# NSDHL – Sterol-4-alpha-carboxylate 3-dehydrogenase, decarboxylating, Homo sapiens (entries 1 to 260 of 1042)

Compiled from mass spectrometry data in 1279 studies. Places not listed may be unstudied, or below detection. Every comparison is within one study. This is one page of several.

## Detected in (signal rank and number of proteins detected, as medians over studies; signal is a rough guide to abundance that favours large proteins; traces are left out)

  PEO1 cells [no. 200 of 6300 (1 study)]
  N/TERT-1 keratinocytes [no. 270 of 6900 (1 study)]
  organotypic epidermis [no. 290 of 6700 (1 study)]
  OV231 cells [no. 330 of 7200 (1 study)]
  glioma stem cells [no. 340 of 7000 (3 studies, 280 to 1100)]
  K029A cells [no. 340 of 6600 (1 study)]
  iPSC-derived cardioids [no. 360 of 4600 (1 study)]
  granulosa cells [no. 340 of 4000 (4 studies, 280 to 560)]
  iPSC-derived endothelial cells [no. 440 of 6700 (1 study)]
  MUTZ-3 cells [no. 350 of 4200 (1 study)]
  intestinal organoid monolayers (Homo sapiens with microbial community) [no. 440 of 6300 (1 study)]
  neural stem cells [no. 520 of 8400 (2 studies, 380 to 650)]
  MNT-1 cells [no. 430 of 5800 (2 studies, 380 to 480)]
  HBLAK cells [no. 290 of 2400 (1 study)]
  H441 cells [no. 520 of 7600 (3 studies, 140 to 620)]
  AC16 cells [no. 490 of 6500 (2 studies, 380 to 590)]
  intestinal epithelial cell monolayers [no. 460 of 5500 (1 study)]
  Mast97 cells [no. 580 of 8700 (1 study)]
  MDA-MB-468 cells [no. 470 of 5600 (5 studies, 180 to 970)]
  NBL-S cells [no. 400 of 3900 (1 study)]
  differentiated neural progenitor cells [no. 520 of 5900 (1 study)]
  PSN1 cells [no. 640 of 8900 (1 study)]
  adrenal medulla [no. 350 of 2400 (1 study)]
  liver spheroids [no. 440 of 3700 (2 studies, 330 to 540)]
  MAST109 cells [no. 680 of 8700 (1 study)]
  JHOC-5 cells [no. 600 of 6900 (2 studies, 590 to 620)]
  SNU-C5 cells (Homo sapiens with Escherichia coli) [no. 710 of 9100 (1 study)]
  cultured adipocytes [no. 580 of 6000 (1 study)]
  gingival epithelial cells [no. 260 of 1100 (1 study)]
  VM-Cub-1 cells [no. 380 of 2400 (1 study)]
  Huh7 cells (Homo sapiens with MERS coronavirus) [no. 640 of 6900 (1 study)]
  NLF cells [no. 460 of 3600 (1 study)]
  cardiac microtissue [no. 450 of 3300 (1 study)]
  glioblastoma stem cells [no. 420 of 2900 (2 studies, 180 to 660)]
  adipose-derived stem cells [no. 430 of 3100 (1 study)]
  HT-29 cells [no. 660 of 7100 (6 studies, 200 to 1900)]
  SNU-C5 cells [no. 700 of 8000 (1 study)]
  iPSC-derived neuronal cells [no. 700 of 7600 (1 study)]
  NCI-H660 cells [no. 780 of 9500 (1 study)]
  bladder cancer cell lines [no. 570 of 4900 (1 study)]
  OVCAR-3 cells [no. 760 of 8700 (2 studies, 300 to 1200)]
  iPSC-derived astrocytes (Homo sapiens with JC polyomavirus) [no. 710 of 7600 (1 study)]
  OV81.2 cells [no. 700 of 7200 (1 study)]
  liver sinusoidal endothelial cells [no. 680 of 6800 (1 study)]
  telencephalic organoids [no. 640 of 5900 (1 study)]
  pluripotent stem cells [no. 630 of 5600 (1 study)]
  iPSC-derived neural cells [no. 770 of 8300 (1 study)]
  OE33 cells [no. 580 of 4600 (2 studies, 470 to 680)]
  bronchial epithelial cells (Homo sapiens with Severe acute respiratory syndrome coronavirus 2) [no. 630 of 5400 (1 study)]
  KCNR cells [no. 800 of 8700 (1 study)]
  colorectal cancer organoids [no. 590 of 4600 (4 studies, 470 to 860)]
  osteosarcoma cells [no. 730 of 7100 (1 study)]
  hESC-derived organoids [no. 740 of 7200 (1 study)]
  double-positive cells [no. 670 of 5800 (1 study)]
  hepatic progenitor cells [no. 510 of 3400 (1 study)]
  C-28/I2 cells [no. 550 of 3800 (1 study)]
  bronchial epithelial cells (Homo sapiens with Severe acute respiratory syndrome-related coronavirus) [no. 650 of 5400 (1 study)]
  hepatocyte-like cells [no. 510 of 3300 (1 study)]
  cultured breast cell line [no. 740 of 6900 (1 study)]
  trophectoderm-like cells [no. 830 of 8600 (1 study)]
  Calu-3 cells [no. 770 of 7400 (2 studies, 600 to 940)]
  CuFi-5 cells [no. 550 of 3700 (1 study)]
  MCF7 and T47D cells [no. 780 of 7400 (1 study)]
  N/TERT keratinocytes [no. 630 of 4700 (1 study)]
  Panc-1 cells [no. 710 of 5900 (7 studies, 370 to 1400)]
  hepatic stellate cells [no. 740 of 6400 (1 study)]
  enteroids [no. 740 of 6300 (1 study)]
  valve interstitial cells [no. 810 of 7600 (1 study)]
  SF188 cells [no. 490 of 2800 (1 study)]
  neurons [no. 720 of 5800 (1 study)]
  HMC3 cells [no. 860 of 8100 (2 studies, 620 to 1100)]
  Calu-3 cells (Homo sapiens with Severe acute respiratory syndrome coronavirus 2) [no. 820 of 7400 (4 studies, 420 to 1100)]
  skin organoid epidermis [no. 800 of 7100 (1 study)]
  A549 cells (Homo sapiens with Human adenovirus C serotype 5) [no. 720 of 5600 (1 study)]
  Tig120 fibroblasts [no. 570 of 3500 (1 study)]
  SW1710 cells [no. 490 of 2500 (1 study)]
  GAMG cells [no. 830 of 7000 (2 studies, 600 to 1100)]
  1411H cells [no. 460 of 2100 (1 study)]
  aortic smooth muscle cells [no. 730 of 5300 (1 study)]
  SCaBER cells [no. 740 of 5400 (1 study)]
  myospheres [no. 500 of 2500 (1 study)]
  NUGC-4 cells [no. 490 of 2300 (1 study)]
  Huh7 cells (Homo sapiens with SARS coronavirus) [no. 820 of 6500 (1 study)]
  cerebral organoids [no. 750 of 5400 (9 studies, middle half 430 to 1000)]
  LX-2 cells [no. 880 of 7300 (2 studies, 540 to 1200)]
  iPSC-derived cardiomyocyte differentiation culture [no. 690 of 4400 (1 study)]
  RT-112 cells [no. 530 of 2600 (1 study)]
  pancreatic cancer cells [no. 830 of 6300 (3 studies, 560 to 1600)]
  HAP1 cells [no. 880 of 7000 (12 studies, middle half 650 to 1200)]
  SK-HEP-1 cells [no. 640 of 3600 (1 study)]
  iPSC-derived astrocytes [no. 870 of 6800 (4 studies, 580 to 1300)]
  T24 cells [no. 800 of 5700 (3 studies, 650 to 990)]
  SCC-25 cells [no. 600 of 3300 (1 study)]
  brown adipocytes [no. 590 of 3100 (1 study)]
  HSC-6 cells [no. 610 of 3200 (1 study)]
  SW480 and SW620 cells [no. 650 of 3700 (1 study)]
  prostate cancer cells [no. 720 of 4500 (4 studies, 250 to 1200)]
  bone marrow mesenchymal stem cells [no. 680 of 4000 (3 studies, 640 to 1600)]
  U-87 MG cells [no. 930 of 7400 (3 studies, 350 to 1200)]
  GSC456 glioblastoma stem cells [no. 900 of 7000 (1 study)]
  CD8+ CAR-T cells [no. 860 of 6400 (1 study)]
  cultured cancer cells [no. 990 of 8300 (1 study)]
  NIH:OVCAR-3 cells [no. 760 of 4900 (1 study)]
  UM-UC-3 cells [no. 700 of 4100 (2 studies, 510 to 890)]
  jejunal enteroids [no. 900 of 6700 (1 study)]
  RCC4 cells [no. 870 of 6300 (1 study)]
  limbal epithelial stem cells [no. 700 of 4100 (1 study)]
  A549-hACE2 cells [no. 900 of 6700 (1 study)]
  iPSC-derived cardiac cells [no. 920 of 6800 (1 study)]
  BT-549 cells [no. 930 of 7000 (3 studies, 360 to 1300)]
  COR-L24 cells [no. 1000 of 8500 (1 study)]
  urothelial cells [no. 970 of 7500 (1 study)]
  CaOV3 cells [no. 800 of 5000 (1 study)]
  induced neurons [no. 860 of 5900 (5 studies, 700 to 1700)]
  stem cell-derived cerebral organoids [no. 840 of 5600 (1 study)]
  Huh-7 Lunet cells [no. 580 of 2700 (1 study)]
  MKN45 cells [no. 560 of 2400 (1 study)]
  Ewing sarcoma cells [no. 980 of 7300 (1 study)]
  blood outgrowth endothelial cells [no. 1000 of 8300 (1 study)]
  pancreatic duct-like organoids [no. 820 of 5200 (2 studies)]
  SNU-423 cells [no. 930 of 6600 (1 study)]
  GP2d cells [no. 900 of 6200 (1 study)]
  fibroblasts (Homo sapiens with Human betaherpesvirus 5) [no. 950 of 6900 (1 study)]
  iPSC-derived cortical neurons [no. 860 of 5500 (2 studies, 780 to 930)]
  cholangiocytes [no. 1000 of 7500 (1 study)]
  iPSC-derived dopaminergic neurons [no. 1100 of 8800 (1 study)]
  LS1034 cells [no. 1000 of 7900 (1 study)]
  BxPC-3 cells [no. 670 of 3300 (3 studies, 670 to 1200)]
  liver endothelial cells [no. 1100 of 8400 (1 study)]
  HEK293T cells (Homo sapiens with Severe acute respiratory syndrome coronavirus 2) [no. 850 of 5200 (1 study)]
  HEK293A cells [no. 780 of 4400 (1 study)]
  pericytes [no. 950 of 6500 (1 study)]
  pancreatic stellate cells [no. 770 of 4200 (1 study)]
  A549-hACE2 cells (Homo sapiens with Severe acute respiratory syndrome coronavirus 2) [no. 970 of 6700 (1 study)]
  embryoid bodies [no. 1000 of 7200 (1 study)]
  bronchial epithelial cells [no. 730 of 3700 (3 studies, 570 to 940)]
  T-REx-293 cells [no. 1000 of 7100 (2 studies, 600 to 1400)]
  HCCLM3 cells [no. 920 of 5800 (1 study)]
  tumor pericytes [no. 900 of 5600 (1 study)]
  neural progenitor cells [no. 970 of 6500 (4 studies, 540 to 1100)]
  brain endothelial cells [no. 1100 of 8500 (1 study)]
  kidney tubular epithelial cells [no. 1200 of 9200 (1 study)]
  Ishikawa cells [no. 890 of 5400 (2 studies, 890 to 900)]
  bile duct [no. 830 of 4600 (1 study)]
  MCF10A cells [no. 920 of 5600 (9 studies, middle half 810 to 1200)]
  glioblastoma cells [no. 980 of 6400 (5 studies, 470 to 2300)]
  OECM-1 cells [no. 1000 of 6700 (1 study)]
  BE(2)-C cells [no. 920 of 5400 (2 studies, 830 to 1000)]
  BEAS-2B cells [no. 620 of 2500 (3 studies, 610 to 750)]
  gastric cancer cell lines [no. 1100 of 7500 (1 study)]
  CD4+ T cells [no. 1100 of 7700 (3 studies, 660 to 1100)]
  IGROV1 cells [no. 900 of 5200 (1 study)]
  colon cancer cells [no. 980 of 6100 (1 study)]
  293T cells (Homo sapiens with Severe acute respiratory syndrome coronavirus 2) [no. 1100 of 7600 (1 study)]
  A673 cells [no. 960 of 5900 (2 studies, 610 to 1300)]
  nasal mucosa [no. 790 of 4000 (1 study)]
  Flp-In T-REx 293 cells [no. 1200 of 8300 (1 study)]
  OCI-Ly1 cells [no. 1100 of 7900 (1 study)]
  induced hepatocytes [no. 970 of 5900 (1 study)]
  Hs 578T cells [no. 970 of 5800 (1 study)]
  LUHMES cells [no. 870 of 4700 (2 studies, 800 to 950)]
  circulating osteoprogenitor cells [no. 680 of 2900 (1 study)]
  MRC-5 cells (Homo sapiens with Simian adenovirus Y25 with Severe acute respiratory syndrome coronavirus 2) [no. 980 of 5900 (1 study)]
  proximal tubular epithelial cells [no. 1000 of 6400 (1 study)]
  SCC61 cells [no. 740 of 3300 (1 study)]
  hepatocytes [no. 760 of 3500 (7 studies, 510 to 1100)]
  HEK293T cells [no. 930 of 5300 (46 studies, middle half 730 to 1500)]
  hepatocyte spheroids [no. 730 of 3200 (3 studies, 490 to 1100)]
  IMR-90 cells [no. 1100 of 7500 (1 study)]
  HaCaT cells [no. 990 of 5800 (5 studies, 650 to 1700)]
  HMy2.C1R cells [no. 1100 of 7700 (1 study)]
  OVSAHO cells [no. 920 of 5000 (1 study)]
  fibroblasts (Homo sapiens with Murine respirovirus) [no. 1100 of 7300 (1 study)]
  induced pluripotent stem cells [no. 1100 of 7000 (20 studies, middle half 750 to 1400)]
  lung endothelial cells [no. 1200 of 8500 (1 study)]
  LNCaP AI cells [no. 1100 of 6700 (1 study)]
  THP-1 macrophages (Homo sapiens with Vaccinia virus) [no. 1100 of 7200 (1 study)]
  urothelial cells (Homo sapiens with BK polyomavirus) [no. 1200 of 7500 (1 study)]
  kidney endothelial cells [no. 1200 of 8500 (1 study)]
  metastatic pancreatic ductal adenocarcinoma tumor [no. 1100 of 7000 (1 study)]
  retinal pigment epithelium [no. 1100 of 7100 (1 study)]
  OMM2.5 cells [no. 770 of 3400 (1 study)]
  endothelial cells [no. 880 of 4300 (1 study)]
  KM12L4a cells [no. 1000 of 5600 (1 study)]
  osteoblasts [no. 1100 of 7100 (1 study)]
  CD4+ CAR-T cells [no. 960 of 5100 (1 study)]
  colon organoids [no. 990 of 5400 (2 studies, 950 to 1000)]
  cardiac endothelial cells [no. 1200 of 8400 (1 study)]
  epidermis [no. 580 of 1900 (3 studies, 560 to 960)]
  iPSC-derived midbrain dopaminergic neurons [no. 1100 of 6800 (2 studies, 790 to 1400)]
  MDA-MB-415 cells [no. 860 of 4000 (1 study)]
  293T cells [no. 1000 of 5400 (2 studies, 900 to 1100)]
  patient-derived tumoroids [no. 1100 of 6600 (1 study)]
  luminal progenitor cells [no. 1000 of 5800 (1 study)]
  embryonic stem cells [no. 1200 of 7100 (6 studies, 750 to 1400)]
  KBM-7 cells [no. 1200 of 7500 (1 study)]
  QBI-293 cells [no. 1100 of 7000 (1 study)]
  HFFF2 cells (Homo sapiens with Human betaherpesvirus 5) [no. 1100 of 6800 (1 study)]
  Hep3B2.1-7 cells [no. 1100 of 6600 (1 study)]
  lymphoma cell lines [no. 1300 of 9100 (1 study)]
  prostate tumor orthograft (Homo sapiens with Mus musculus) [no. 750 of 3000 (1 study)]
  astrocytes (Homo sapiens with Human immunodeficiency virus 1 with Severe acute respiratory syndrome coronavirus 2) [no. 1000 of 5600 (1 study)]
  A549-ACE2 cells (Homo sapiens with Severe acute respiratory syndrome coronavirus 2) [no. 1100 of 5700 (3 studies, 780 to 1800)]
  iPSC-derived neurons [no. 1100 of 6800 (6 studies, 470 to 2800)]
  DU145 cells [no. 1100 of 6200 (2 studies, 800 to 1400)]
  epidermal keratinocytes [no. 760 of 2900 (3 studies, 390 to 2500)]
  Panc 10.05 cells [no. 1000 of 5500 (1 study)]
  CD8+ T cells [no. 760 of 2900 (1 study)]
  D283 Med cells [no. 1400 of 9600 (1 study)]
  LS180 cells [no. 1500 of 11000 (1 study)]
  A549-ACE2 cells [no. 1100 of 5700 (3 studies, 730 to 1700)]
  RD cells [no. 1300 of 7700 (2 studies, 1200 to 1300)]
  adrenal gland [no. 1100 of 6300 (3 studies, 670 to 1300)]
  aortic endothelial cells [no. 1100 of 6100 (2 studies, 960 to 1300)]
  HEK293 Flp-In cells [no. 1300 of 8400 (1 study)]
  T2 cells [no. 980 of 4700 (1 study)]
  astrocytes [no. 990 of 4800 (2 studies, 850 to 1100)]
  BT-474 cells [no. 1100 of 6100 (3 studies, 920 to 1700)]
  HCC827 cells [no. 960 of 4500 (2 studies, 580 to 1300)]
  H4 cells [no. 1000 of 5100 (1 study)]
  SW1990 cells [no. 1200 of 7000 (1 study)]
  KYSE-270 cells [no. 1300 of 8300 (1 study)]
  cardiac organoids [no. 1000 of 5200 (2 studies, 100 to 2000)]
  EGI-1 cells [no. 1100 of 5800 (1 study)]
  LN-229 cells [no. 640 of 2000 (2 studies, 170 to 1100)]
  HepAD38 cells [no. 960 of 4400 (1 study)]
  SK-MEL-239 cells [no. 1000 of 4700 (1 study)]
  A431 cells [no. 1100 of 6200 (4 studies, 800 to 1600)]
  MDA-MB-231-LM2 cells [no. 1100 of 5600 (1 study)]
  ES-2 cells [no. 1000 of 4800 (1 study)]
  NCI-H1568 cells [no. 1200 of 7200 (1 study)]
  HepG2 cells [no. 1100 of 5800 (21 studies, middle half 790 to 1400)]
  pericytes (Homo sapiens with Human immunodeficiency virus 1 with Severe acute respiratory syndrome coronavirus 2) [no. 1200 of 6500 (1 study)]
  olfactory neuroepithelial cells [no. 800 of 2900 (1 study)]
  pancreatic cancer cell lines [no. 880 of 3500 (1 study)]
  iPSC-derived cardiomyocytes [no. 1000 of 4600 (8 studies, middle half 880 to 1100)]
  primary hepatocytes [no. 1000 of 4900 (3 studies, 890 to 1300)]
  HBEC3-KT cells [no. 1000 of 4600 (1 study)]
  BT-20 cells [no. 1200 of 6000 (2 studies, 1100 to 1200)]
  germinal vesicle oocytes [no. 1200 of 6000 (1 study)]
  keratinocytes [no. 960 of 4100 (6 studies, 460 to 1400)]
  pericytes (Homo sapiens with Severe acute respiratory syndrome coronavirus 2) [no. 1200 of 6500 (1 study)]
  astrocytes (Homo sapiens with Severe acute respiratory syndrome coronavirus 2) [no. 1100 of 5600 (1 study)]
  C3A cells [no. 890 of 3400 (1 study)]
  EBC-1 cells [no. 1100 of 5000 (2 studies, 1000 to 1100)]
  brain microvascular endothelial cells [no. 1100 of 4900 (5 studies, 900 to 1500)]
  2-cell embryo [no. 1200 of 6100 (1 study)]
  Huh7 cells [no. 1300 of 7200 (11 studies, middle half 790 to 1600)]
  SK-OV-3 cells [no. 1100 of 4800 (3 studies, 1100 to 1600)]
  liver [no. 1000 of 4700 (21 studies, middle half 920 to 1100)]
  neuroepithelial stem cells [no. 880 of 3200 (1 study)]
  1BR3-hTERT cells [no. 1300 of 7400 (1 study)]
  A375R cells [no. 1200 of 5600 (1 study)]
  iPS cells [no. 900 of 3400 (5 studies, 670 to 1400)]
  RPMI-8226 cells [no. 1200 of 6200 (2 studies, 730 to 1700)]
  NCI-H1975 cells [no. 1200 of 5500 (2 studies, 600 to 1700)]
  HPAF-II cells [no. 810 of 2700 (3 studies, 810 to 1100)]
  hTERT-BJ-5ta fibroblasts [no. 750 of 2300 (1 study)]
  HEK293 cells [no. 1200 of 5900 (49 studies, middle half 980 to 1500)]
  intracellular in epithelial cells (Pseudomonas aeruginosa with Homo sapiens) [no. 1000 of 4200 (1 study)]